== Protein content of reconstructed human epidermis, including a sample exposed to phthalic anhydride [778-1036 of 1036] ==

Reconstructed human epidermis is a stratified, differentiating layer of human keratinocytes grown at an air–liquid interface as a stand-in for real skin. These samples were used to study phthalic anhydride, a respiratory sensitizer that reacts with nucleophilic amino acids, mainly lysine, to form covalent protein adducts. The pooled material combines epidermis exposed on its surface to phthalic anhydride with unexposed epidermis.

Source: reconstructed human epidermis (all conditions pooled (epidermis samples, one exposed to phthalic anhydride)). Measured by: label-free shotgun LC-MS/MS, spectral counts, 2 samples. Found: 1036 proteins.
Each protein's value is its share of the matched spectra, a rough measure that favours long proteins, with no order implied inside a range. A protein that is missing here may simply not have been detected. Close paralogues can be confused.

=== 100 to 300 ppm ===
ACOX1; ACP3; ACP7; ALOX15B; APMAP; ARCN1; ARF5; ARPC5; ARPC5L; ATL3; ATP6V1H; BAG3; CAPZA2.
CES1; COX6C; CPM; DAD1; DDB1; DNAJB11; DUSP14; DYNLRB1; EIF1; EIF2S2; EIF3F; EIF3G; EIF3H.
EIF3I; ELAVL1; ELOB; ELOVL4; EPS8L1; ERMP1; EWSR1; F11R; FAM25A; FARSA; FGFBP1; FKBP1A; FUS.
GAA; GDI1; GJA1; GLOD4; GLRX3; GPNMB; H2BC26; HDLBP; HK2; HLA-A; HM13; HNRNPDL; HNRNPUL2.
HPGD; HSPA4L; HYPK; IMMT; IMUP; KRTDAP; LAMA3; LRPPRC; LSS; MACF1; MAPK3; MATR3; MEMO1.
MYH10; MYO18A; MYO6; NCSTN; NEDD8; NQO1; NSFL1C; NUCB1; PCMT1; PCYT1A; PDLIM5; PERP; PFKL.
PGLS; PLBD1; PLCD1; PPA2; PRDX3; PRDX4; PSMD14; PSMD6; PSMD9; PTGR1; PTGS1; RAB21; RALA.
REXO2; RPS15; RUVBL2; SAR1A; SF3B1; SLC25A1; SNX3; SPCS2; SPCS3; SRI; SSBP1; ST13P4; SURF4.
TFG; TLN1; TM7SF2; TM9SF4; TMEM205; TPD52; TPP2; TRIM28; TTLL12; TUFT1; TWF1; TXNDC5; UBE2N.
UGDH; UGGT1; UGT1A7; UQCRB; VPS29.

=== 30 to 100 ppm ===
AARS1; AKR7A2; ALDH4A1; ANKRD22; ANO10; AP1M2; AP2M1; ARSA; ATP5MF; ATP5MK; ATP5PB; ATP6V1E1; BUB3; BZW1; CAMK2D; CCDC168; CD36; COPE; COPG1; CORO1B; CRYZ; CSE1L; CTNNB1; CTNNBIP1; DDT; DDX1; DDX17; DNAJA2; DNPEP; DTD1.
DYNC1I2; EHD4; EIF1AY; EIF3D; EIF4A3; EIF4E1B; EIF5B; EMD; EML2; ERLIN2; ESYT1; ETFA; ETHE1; FBL; FDFT1; FKBP3; FLII; FUBP1; GNAS; GNS; H1-0; H2AZ1; HADH; HEBP2; HMGCS1; HNRNPR; IFI30; IL36RN; ILVBL; IMPA2.
IPO5; IPO7; JPT1; KLC3; KRT71; LAMB3; LARS1; LCE6A; LGALS1; LYPD5; MAPRE1; MGST1; MGST3; MLF2; MOGS; MSMO1; MYO1C; NCLN; NDUFB8; NDUFB9; NDUFS8; NEU2; NIBAN2; NIPSNAP1; NLRX1; NOMO1; PCNA; PDCD5; PGRMC1; PITPNB.
PLP2; PPT1; PRPF19; PSME1; PSME2; RAB3D; RAB5C; RPL36A; S100P; SCP2; SEC13; SEPTIN2; SEPTIN7; SH3GL1; SLC25A11; SLC25A6; SLC37A2; SNRPA; SOD2; SRP14; SRP9; SRSF3; SRSF7; STOML2; SUB1; SYNGR2; TARDBP; TM9SF2; TM9SF3; TMCO1.
TMED2; TMEM167A; TMOD3; TP53I3; TRAP1; TUBB4A; UBE2D3; UBE2I; UBQLN2; UPF1; UPP1; USP15; VAMP3; VAMP8; VPS26A; VPS35; YKT6.